Title: Slc3a2 (Amino acid transporter heavy chain SLC3A2) in Mus musculus (entries 1 to 215 of 646)

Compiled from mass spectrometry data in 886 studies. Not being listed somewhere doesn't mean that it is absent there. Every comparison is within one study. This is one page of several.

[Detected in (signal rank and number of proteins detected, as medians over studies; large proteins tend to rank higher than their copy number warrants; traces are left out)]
cerebral microvessels [no. 31 of 2300 (1 study)]
brain endothelial cells [no. 67 of 3100 (7 studies, 54 to 140)]
mixed forebrain culture [no. 96 of 3300 (1 study)]
hippocampal neurons [no. 150 of 7300 (2 studies, 59 to 240)]
J774A.1 cells [no. 140 of 5900 (1 study)]
dentate gyrus [no. 120 of 3800 (2 studies, 100 to 130)]
LM3 cells [no. 150 of 5800 (1 study)]
mast cells [no. 170 of 6600 (1 study)]
jejunum [no. 150 of 4500 (4 studies, 140 to 200)]
blood basophils [no. 140 of 3700 (1 study)]
astrocytes [no. 200 of 6800 (2 studies, 100 to 290)]
Neuro-2a cells [no. 170 of 5200 (4 studies, 43 to 220)]
intestinal villus [no. 86 of 1000 (1 study)]
peritoneal mast cells [no. 190 of 4700 (1 study)]
small intestine epithelium [no. 190 of 4200 (2 studies, 95 to 280)]
KPK cells [no. 180 of 3700 (1 study)]
forebrain [no. 210 of 4700 (2 studies, 130 to 300)]
kidney tubules [no. 250 of 6100 (2 studies, 200 to 290)]
NSC-34 cells [no. 270 of 6300 (1 study)]
hepatoma cells [no. 320 of 8600 (1 study)]
pluripotent stem cells [no. 290 of 7000 (1 study)]
thalamus [no. 260 of 5200 (2 studies, 240 to 270)]
testis [no. 260 of 5200 (9 studies, middle half 180 to 540)]
alveolar macrophages [no. 230 of 4000 (1 study)]
lymph node fibroblastic reticular cells [no. 200 of 2800 (1 study)]
hypothalamus [no. 250 of 3900 (9 studies, middle half 220 to 310)]
cultured microglia [no. 330 of 7000 (1 study)]
Ba/F3 cells [no. 280 of 4900 (3 studies, 260 to 320)]
primary neurons [no. 290 of 5000 (2 studies, 280 to 290)]
brainstem [no. 290 of 5000 (2 studies, 280 to 300)]
cultured hippocampal neurons [no. 280 of 4400 (1 study)]
lung adenocarcinoma cells [no. 310 of 5500 (1 study)]
circle of Willis [no. 270 of 4000 (1 study)]
brain [no. 290 of 4400 (46 studies, middle half 220 to 350)]
intestine [no. 340 of 6000 (4 studies, 140 to 460)]
cortical cultures (Mus musculus with Human alphaherpesvirus 1) [no. 280 of 4100 (1 study)]
BMA3.1A7 cells [no. 330 of 5500 (1 study)]
gonadal white adipocytes [no. 390 of 7600 (1 study)]
mIMCD-3 cells [no. 320 of 5100 (2 studies, 290 to 340)]
granulosa cells [no. 260 of 3200 (1 study)]
neural retina [no. 360 of 6200 (2 studies, 280 to 440)]
hippocampus [no. 290 of 4000 (47 studies, middle half 220 to 330)]
cortex [no. 230 of 2500 (5 studies, 90 to 610)]
cytotoxic T cells [no. 380 of 6600 (5 studies, 320 to 450)]
cerebral cortex [no. 310 of 4400 (16 studies, middle half 200 to 490)]
ML-1 cells [no. 400 of 7000 (1 study)]
liver sinusoidal endothelial cells [no. 400 of 6500 (1 study)]
lens [no. 280 of 3100 (2 studies, 190 to 370)]
macrophages [no. 370 of 5500 (2 studies, 180 to 560)]
pancreas [no. 260 of 2700 (5 studies, 130 to 300)]
spinal cord [no. 290 of 3300 (6 studies, 110 to 530)]
MEF cells [no. 360 of 5100 (1 study)]
podocytes [no. 440 of 7400 (1 study)]
ventral tegmental area [no. 290 of 3200 (1 study)]
medial prefrontal cortex [no. 250 of 2400 (1 study)]
B16 cells [no. 380 of 5600 (1 study)]
corpus callosum [no. 370 of 5100 (2 studies, 280 to 450)]
lymph node T cells [no. 430 of 7000 (1 study)]
femur [no. 410 of 6200 (1 study)]
prefrontal cortex [no. 390 of 5600 (4 studies, 230 to 460)]
spinal cord macrophages [no. 470 of 8400 (1 study)]
splenic red pulp macrophages [no. 420 of 6400 (1 study)]
IMG microglial cells [no. 460 of 7700 (2 studies, 270 to 640)]
CT26 cells [no. 240 of 2100 (1 study)]
small intestine [no. 380 of 5200 (3 studies, 250 to 420)]
fibroblasts [no. 430 of 6400 (2 studies, 310 to 540)]
cortical neurons [no. 370 of 4900 (9 studies, middle half 330 to 640)]
lacrimal gland [no. 210 of 1500 (1 study)]
CGR8 cells [no. 420 of 6000 (1 study)]
GT1-7 cells [no. 330 of 3700 (1 study)]
back skin dermis [no. 240 of 1900 (1 study)]
cortico-hippocampal neurons [no. 340 of 3800 (1 study)]
striatum [no. 380 of 4700 (11 studies, middle half 310 to 480)]
ventral mesencephalon [no. 210 of 1500 (1 study)]
microglia [no. 420 of 5600 (10 studies, middle half 260 to 480)]
pancreatic islets [no. 430 of 5700 (6 studies, 250 to 680)]
cerebellum [no. 340 of 3500 (12 studies, middle half 280 to 410)]
MIN6 cells [no. 430 of 5600 (2 studies, 320 to 530)]
lung fibroblasts [no. 480 of 7100 (1 study)]
CD8+ T cells [no. 470 of 6500 (15 studies, middle half 370 to 920)]
preosteoclasts [no. 440 of 5600 (1 study)]
bone marrow-derived dendritic cells (Mus musculus with Murine coronavirus) [no. 300 of 2600 (1 study)]
nucleus accumbens [no. 250 of 1700 (4 studies, 190 to 350)]
kidney [no. 430 of 4800 (28 studies, middle half 310 to 630)]
motor cortex [no. 280 of 2100 (1 study)]
LLC cells [no. 460 of 5500 (1 study)]
Pfa1 cells [no. 400 of 4100 (1 study)]
pancreatic epithelial cells [no. 460 of 5400 (1 study)]
pancreatic cancer cells [no. 530 of 7100 (1 study)]
MutuDC cells [no. 510 of 6400 (1 study)]
CLU177 cells [no. 410 of 4100 (1 study)]
late 2-cell embryo [no. 470 of 5200 (2 studies, 330 to 600)]
B16-F10 cells [no. 560 of 7400 (1 study)]
pelvis [no. 510 of 6100 (1 study)]
activated T cells [no. 310 of 2300 (1 study)]
3T3-L1 adipocytes [no. 360 of 3000 (1 study)]
embryonic stem cells [no. 460 of 4900 (26 studies, middle half 320 to 540)]
medial forebrain bundle [no. 250 of 1500 (1 study)]
cortical cultures [no. 340 of 2700 (2 studies, 260 to 420)]
retina [no. 360 of 3000 (16 studies, middle half 230 to 460)]
suprachiasmatic nucleus [no. 260 of 1500 (1 study)]
forearm bone [no. 540 of 6400 (1 study)]
hippocampal slice culture [no. 280 of 1800 (1 study)]
TtT/GF cells [no. 300 of 2000 (1 study)]
frontal cortex [no. 440 of 4200 (3 studies, 220 to 1800)]
liver endothelial cells [no. 440 of 4100 (1 study)]
ovary [no. 570 of 6900 (2 studies, 380 to 770)]
hematopoietic progenitor cells [no. 560 of 6600 (1 study)]
RAW264.7 cells (Mus musculus with Streptococcus suis) [no. 370 of 2800 (1 study)]
cortical GFP-negative cells [no. 440 of 3900 (2 studies, 320 to 560)]
intestinal crypts [no. 440 of 3800 (2 studies, 110 to 760)]
Th2 cells [no. 600 of 7200 (2 studies, 420 to 780)]
submandibular gland [no. 440 of 3900 (1 study)]
cancer-associated fibroblasts [no. 530 of 5500 (1 study)]
gastruloids [no. 530 of 5000 (1 study)]
spinal cord stem cell cultures [no. 530 of 4900 (1 study)]
Pfa1 embryonic fibroblasts [no. 340 of 1900 (1 study)]
RAW264.7 cells [no. 540 of 4900 (5 studies, 360 to 1100)]
small cell lung cancer cells [no. 600 of 5700 (1 study)]
T-cell blasts [no. 510 of 4100 (1 study)]
reprogrammed hepatocytes [no. 490 of 3800 (1 study)]
hippocampal CA pyramidal cell layer [no. 480 of 3800 (1 study)]
skin fibroblasts [no. 590 of 5400 (1 study)]
pulmonary artery smooth muscle cells [no. 380 of 2200 (1 study)]
late 1-cell embryo [no. 590 of 5200 (2 studies, 420 to 760)]
Purkinje cells [no. 420 of 2600 (1 study)]
spermatocytes [no. 680 of 7000 (1 study)]
MPC3 cells [no. 410 of 2500 (1 study)]
liver-recruited macrophages [no. 560 of 4600 (1 study)]
spleen [no. 650 of 6300 (12 studies, middle half 580 to 1100)]
anterior presomitic mesoderm [no. 710 of 7500 (1 study)]
NIH-3T3 cells [no. 560 of 4600 (8 studies, middle half 400 to 630)]
bone marrow-derived macrophages [no. 490 of 3600 (13 studies, middle half 330 to 560)]
spinal cord neural stem cells [no. 600 of 5400 (1 study)]
Th17 cells [no. 560 of 4600 (2 studies, 500 to 620)]
embryo [no. 620 of 5400 (2 studies, 600 to 640)]
blood progenitor cells [no. 760 of 8300 (1 study)]
olfactory bulb [no. 510 of 3600 (3 studies, 270 to 2200)]
embryonic fibroblasts [no. 590 of 4800 (26 studies, middle half 350 to 770)]
Y1 cells [no. 490 of 3400 (1 study)]
hippocampal graft (Homo sapiens with Mus musculus) [no. 740 of 7600 (1 study)]
BV-2 cells [no. 660 of 6000 (5 studies, 460 to 1000)]
MII oocytes [no. 530 of 3800 (4 studies, 380 to 1100)]
activated splenocytes [no. 610 of 5000 (1 study)]
bone marrow-derived dendritic cells [no. 460 of 2900 (2 studies, 450 to 480)]
NCU10K cells [no. 520 of 3600 (1 study)]
intestinal organoids [no. 590 of 4600 (3 studies, 580 to 840)]
oocytes [no. 460 of 2800 (6 studies, 220 to 1800)]
colon epithelium (Mus musculus with Citrobacter rodentium) [no. 700 of 6300 (1 study)]
ear dermis [no. 390 of 2000 (1 study)]
calvaria [no. 600 of 4600 (1 study)]
Hoxb8 progenitor cells [no. 620 of 4800 (1 study)]
RIL-175 cells [no. 390 of 1900 (1 study)]
sublingual gland [no. 560 of 3900 (1 study)]
caudate putamen [no. 340 of 1500 (1 study)]
natural killer cells [no. 610 of 4600 (2 studies, 340 to 880)]
dorsal root ganglion [no. 810 of 7900 (3 studies, 490 to 1400)]
posterior presomitic mesoderm [no. 790 of 7400 (1 study)]
subcutaneous adipose tissue [no. 730 of 6200 (2 studies, 690 to 770)]
cortical astrocytes [no. 580 of 3900 (2 studies, 450 to 700)]
back skin [no. 560 of 3600 (1 study)]
blastocyst [no. 610 of 4300 (4 studies, 120 to 760)]
somites [no. 800 of 7500 (1 study)]
tenocytes [no. 730 of 6200 (1 study)]
bone marrow [no. 630 of 4400 (4 studies, 370 to 840)]
KP-1 cells [no. 570 of 3600 (1 study)]
gonadal white adipose tissue [no. 310 of 1000 (1 study)]
immortalized macrophages [no. 560 of 3400 (2 studies, 550 to 570)]
primary myoblasts [no. 690 of 5000 (2 studies, 400 to 990)]
EpH4 cells [no. 420 of 1800 (1 study)]
kidney cortex [no. 410 of 1700 (2 studies, 400 to 430)]
visceral adipose tissue [no. 790 of 6300 (2 studies, 780 to 800)]
Hepa 1-6 cells [no. 780 of 6100 (2 studies, 700 to 860)]
stomach [no. 880 of 7700 (3 studies, 750 to 1400)]
lung tumor [no. 710 of 5000 (2 studies, 440 to 980)]
dentate gyrus granule cell layer [no. 620 of 3700 (1 study)]
prostate [no. 560 of 3100 (2 studies, 400 to 740)]
embryo head [no. 880 of 7400 (1 study)]
thymus [no. 900 of 7800 (3 studies, 840 to 1200)]
embryonic cerebral cortex [no. 800 of 6200 (2 studies, 610 to 990)]
spermatogonia [no. 790 of 5900 (2 studies, 740 to 840)]
immortalized bone marrow-derived macrophages [no. 690 of 4400 (5 studies, 330 to 830)]
glomerulus [no. 680 of 4200 (5 studies, 75 to 1800)]
gastric epithelial cells [no. 700 of 4400 (1 study)]
neocortex [no. 760 of 5100 (1 study)]
subcutaneous white adipose tissue [no. 830 of 6100 (3 studies, 820 to 1000)]
intestinal crypt (Paneth cell-enriched) [no. 340 of 1000 (1 study)]
gonadal adipose tissue [no. 850 of 6400 (1 study)]
AML12 cells [no. 680 of 4100 (3 studies, 660 to 790)]
intestinal epithelial cells [no. 930 of 7300 (1 study)]
full-grown oocytes [no. 620 of 3200 (2 studies, 490 to 740)]
cortical projection neurons [no. 410 of 1400 (1 study)]
lung tumor-derived cells [no. 470 of 1800 (1 study)]
T cells [no. 870 of 6100 (3 studies, 770 to 1700)]
epididymal white adipose tissue [no. 770 of 4800 (5 studies, 490 to 1300)]
MH22a cells [no. 890 of 6300 (1 study)]
kidney medullary cells [no. 730 of 4200 (1 study)]
germinal vesicle oocytes [no. 710 of 3800 (2 studies, 630 to 790)]
sciatic nerve [no. 860 of 5500 (6 studies, 710 to 1600)]
Hoxb8-FL cells [no. 600 of 2600 (1 study)]
activated B cells [no. 1000 of 7800 (2 studies, 810 to 1300)]
muscle stem cells [no. 900 of 5900 (2 studies, 650 to 1200)]
induced regulatory T cells [no. 730 of 3800 (1 study)]
hepatocytes [no. 860 of 5300 (4 studies, 810 to 1400)]
ascites [no. 460 of 1500 (2 studies, 410 to 500)]
adipose tissue [no. 960 of 6500 (1 study)]
neural stem cells [no. 720 of 3600 (4 studies, 280 to 760)]
Hoxb8-derived neutrophils [no. 760 of 3900 (1 study)]
leukemia stem cells [no. 940 of 6100 (2 studies, 680 to 1200)]
E0771 cells [no. 940 of 6000 (1 study)]
blood serum [no. 360 of 840 (3 studies, 340 to 400)]
tendon [no. 670 of 3000 (2 studies, 83 to 1300)]
middle cerebral artery [no. 400 of 1100 (1 study)]
bone marrow-derived macrophages (Mus musculus with Mycobacterium avium) [no. 570 of 2100 (1 study)]
C2C12 cells [no. 1000 of 7200 (1 study)]